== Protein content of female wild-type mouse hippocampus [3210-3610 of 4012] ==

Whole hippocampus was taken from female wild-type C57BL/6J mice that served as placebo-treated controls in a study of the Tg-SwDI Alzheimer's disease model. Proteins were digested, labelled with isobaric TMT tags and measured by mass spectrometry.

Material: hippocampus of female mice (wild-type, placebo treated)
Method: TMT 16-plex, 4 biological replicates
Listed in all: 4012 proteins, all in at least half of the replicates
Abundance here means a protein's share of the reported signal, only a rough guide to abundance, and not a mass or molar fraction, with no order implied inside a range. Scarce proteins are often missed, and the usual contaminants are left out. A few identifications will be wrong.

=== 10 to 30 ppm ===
Atrn
Clpx
Ctbp2
Ctps1
Dennd4b
Erh
Gc
Golga2
Heatr5b
Ighm
Il1rapl1
Insr
Ints3
Itih3
Itsn2
Kcna2
Lrfn3
Map3k4
Mcub
Mrpl19
Nrip3
Nrp2
Osbpl11
Pde10a
Ppp2cb
Prkag2
Rusf1
Serpina3k
Serpini1
Slc7a5
Slitrk4
Stub1
Tbck
Ubqln4

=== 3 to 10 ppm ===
Aagab
Abhd10
Acbd3
Acot11
Adgrl2
Aftph
Agbl4
Agpat4
Akap7
Alpl
Amacr
Amot
Ankh
Anp32b
Ap3m1
Ap3s2
Apba1
Arap2
Arc
Arhgap25
Arhgap45
Arhgdib
Arvcf
Asph
Astn2
Ate1
Atp6ap2
Atrx
Bag5
Becn1
Bltp2
C1qtnf4
C2cd5
Ca1
Cacna1d
Cacng2
Calcoco1
Camk1
Cars2
Castor2
Cavin1
Ccdc124
Ccdc85a
Ccdc88a
Ccdc93
Cd14
Cdc73
Cdh10
Cdk17
Cdv3
Cep170
Cert1
Cetn2
Cfap418
Cfh
Chmp1b2
Chmp6
Ciao3
Clcn3
Clcn4
Cldnd1
Cnnm2
Colgalt1
Commd10
Commd6
Coq3
Coq8a
Cpd
Cpne3
Crip1
Ctnna1
Ctsf
Ctss
Cyld
Cyp51a1
Dapk3
Dars2
Ddn
Dennd5b
Depdc5
Dglucy
Diaph2
Dis3l2
Dmac2l
Dnajb5
Dnajc15
Dnajc27
Dnajc8
Dock11
Dph5
Dpp9
Drap1
Dtd2
Dus3l
Dynlt3
Ears2
Ecsit
Edf1
Eefsec
Efr3a
Eif1
Eif2a
Eif6
Elmo1
Eno3
Enpep
Fads2
Fam81a
Fbxl15
Fbxo42
Fdxr
Fgg
Fip1l1
Fxr2
Fxyd6
Galk2
Gatad2b
Gba2
Gca
Ggct
Ggt1
Gid8
Gigyf2
Gla
Glmp
Gnb4
Gpr162
Grip1
Grk6
Grsf1
Gtf2i
Gusb
H1-1
Habp4
Haghl
Hars2
Hcn2
Hdac2
Hdac5
Hdac6
Hectd3
Herc2
Hmgb2
Hnrnpf
Hsd11b1
Hspa12b
Hspa1a
Hspa1b
Htatsf1
Htra2
Hykk
Iah1
Iba57
Igbp1
Ildr2
Inpp5j
Ints1
Isyna1
Itch
Itfg1
Jph3
Katnal1
Katnb1
Kcna4
Kcnc1
Kcnj6
Lag3
Lgi2
Lgmn
Limch1
Lipe
Lipt2
Lrp1b
Lrrc49
Lrrc4c
Ltn1
Ly6c1
Macrod2
Maea
Magi3
Man2a2
Marchf5
Mast3
Mcf2l
Mesd
Mettl26
Mfge8
Mgrn1
Mia3
Mical3
Micall1
Mios
Mlst8
Mocs3
Mpdz
Mpv17
Mrpl24
Mrps17
Mrps35
Msto1
Mterf2
Mtres1
Mtss2
Myo1c
N4bp1
Naa25
Nanp
Naprt
Nat14
Nck1
Necap2
Nectin3
Nek7
Nell2
Niban2
Npc1
Nr3c1
Nsmf
Nsun2
Ntrk3
Nub1
Nubp2
Nucks1
Nudt5
Nup133
Nup88
Ogfod1
Osbp2
Pak3
Pak5
Papss1
Pde12
Pde4a
Pds5b
Phaf1
Phka2
Pi4kb
Pigs
Pin4
Pla2g6
Pld4
Plgrkt
Plpp6
Plppr2
Plrg1
Plxna2
Pnck
Pnpla6
Pofut1
Polr2h
Ppih
Ppp4r4
Prkcd
Psmd10
Psme2
Psmg4
Ptdss2
Ptpn1
Ptpn6
Ptprf
Pygl
Q3UE31, Uncharacterized protein KIAA0930 homolog
Q8C3W1, Uncharacterized protein C1orf198 homolog
Rab33a
Rab33b
Rab8b
Rabep1
Rabgef1
Rac3
Ralbp1
Rasgrp2
Rbm12
Rbsn
Rer1
Rhoc
Rhof
Rhot2
Rilpl1
Rims2
Rp2
Rpl36a
Rpl37a
Rprd1b
Rps6ka5
RtcA
Rufy1
Rundc3a
Safb
Sar1a
Sart1
Scly
Sdf2l1
Sec11c
Sec13
Serpina1b
Serpina3m
Sez6l
Sf3a2
Slc12a9
Slc25a44
Slc30a9
Slc35e1
Slc6a9
Smarca5
Smarcd3
Smpd2
Spag9
Sparc
Spats2l
Sphkap
Spock2
Srsf4
Stim1
Stk25
Stoml2
Surf1
Tanc1
Tbc1d9b
Tbca
Tbce
Tbl2
Tcerg1
Tenm1
Tgfbrap1
Tgm2
Thra
Timm17b
Timm22
Tmcc2
Tmem121b
Tmem126a
Tmem9b
Tnfaip8l3
Tor1a
Tpd52l1
Tpm2
Tpr
Trappc1
Trappc12
Trappc2
Trappc2l
Trappc4
Trim32
Tspan15
Tubgcp4
Uap1l1
Ube2a
Ube3b
Ublcp1
Uck1
Ufsp2
Ugdh
Ugt1a6
Ugt1a7
Ugt8
Unc5a
Uqcc1
Usp19
Usp34
Usp39
Vamp4
Vps41
Wdr45b
Wdr5
Wwox
Ybx3
Zbtb8os